**Rattus norvegicus Ccar1 Cell division cycle and apoptosis regulator protein 1**

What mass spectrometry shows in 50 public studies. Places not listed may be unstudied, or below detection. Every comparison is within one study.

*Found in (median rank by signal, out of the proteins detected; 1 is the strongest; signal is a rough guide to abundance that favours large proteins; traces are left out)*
- R28 cells; rank 220 of 4200 (1 study)
- spinal cord; rank 900 of 6700 (2 studies, 630 to 1200)
- spermatids; rank 760 of 4200 (1 study)
- thymus; rank 750 of 3800 (1 study)
- spermatocytes; rank 810 of 4300 (1 study)
- INS-1 cells; rank 930 of 5000 (1 study)
- Sertoli cells; rank 930 of 4400 (1 study)
- heart primordium; rank 1200 of 7200 (1 study)
- cardiomyocytes; rank 1100 of 5500 (1 study)
- neurointermediate lobe of pituitary; rank 1300 of 7400 (2 studies, 1200 to 1500)
- cortical neurons; rank 1100 of 4700 (1 study)
- primitive heart tube; rank 1400 of 7100 (1 study)
- INS-1E cells; rank 1300 of 6300 (2 studies, 1100 to 1600)
- atrial cardiomyocytes; rank 1200 of 4400 (1 study)
- NR8383 cells; rank 1500 of 6000 (1 study)
- bone marrow mesenchymal stromal cells; rank 1800 of 7300 (1 study)
- oligodendrocyte precursor cells; rank 1200 of 3400 (1 study)
- cerebellum molecular layer; rank 1600 of 5100 (1 study)
- RCS cells; rank 1300 of 3400 (1 study)
- prostate; rank 1500 of 3900 (1 study)
- testis; rank 1600 of 4400 (2 studies, 1500 to 1700)
- lung; rank 2200 of 7600 (2 studies, 2100 to 2200)
- astrocytes; rank 1500 of 3700 (1 study)
- kidney; rank 2300 of 7300 (3 studies, 2300 to 2400)
- cultured neuronal cells; rank 2300 of 6300 (1 study)
- cerebellar white matter; rank 2000 of 4900 (1 study)
- right atrium; rank 2400 of 5700 (1 study)
- left atrium; rank 2500 of 5600 (1 study)
- heart; rank 2500 of 5400 (4 studies, 1500 to 3200)
- left ventricle; rank 2600 of 5400 (1 study)
- PC12 cells; rank 2100 of 3600 (1 study)
- liver; rank 2200 of 3900 (6 studies, 1900 to 2500)
- hippocampus; rank 3200 of 8000 (3 studies, 2600 to 3800)
- glomerulus; rank 2800 of 6200 (1 study)
- kidney tubules; rank 2800 of 5900 (1 study)
- brain; rank 2900 of 6100 (2 studies, 2300 to 3400)
- submandibular gland; rank 2500 of 4700 (1 study)
- right ventricle; rank 2700 of 5300 (1 study)
- frontal cortex; rank 3100 of 6700 (1 study)
- heart left ventricle; rank 2200 of 3300 (2 studies, 2200 to 2300)
- medial prefrontal cortex; rank 2600 of 4500 (1 study)
- skeletal muscle; rank 2400 of 3400 (1 study)
- trigeminal ganglion; rank 2900 of 4800 (1 study)
- medial amygdala; rank 2900 of 4500 (1 study)
- nucleus accumbens; rank 3600 of 5900 (2 studies, 3200 to 3900)

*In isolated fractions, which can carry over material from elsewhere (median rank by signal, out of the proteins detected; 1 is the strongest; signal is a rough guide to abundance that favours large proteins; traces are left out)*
- INS-1E cells, membranes; rank 640 of 9300 (1 study)
- INS-1E cells, nucleus; rank 1100 of 9300 (1 study)

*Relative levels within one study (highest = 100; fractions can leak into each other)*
- testis 100, lung 54, kidney 52, skeletal muscle 37
- fractions of INS-1E cells: membranes 100, nucleus 70, whole 34, cytoplasm 2

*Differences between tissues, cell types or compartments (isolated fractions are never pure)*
- Rattus norvegicus INS-1E cells; cytoplasm vs total lysate: 21x lower (n=3)
- Rattus norvegicus INS-1E cells; membrane fraction vs total lysate: 2.3x higher (n=3)
- Rattus norvegicus INS-1E cells; nucleus vs total lysate: 2x higher (n=3)
- Rattus norvegicus; testis vs kidney: 2x higher (n=4)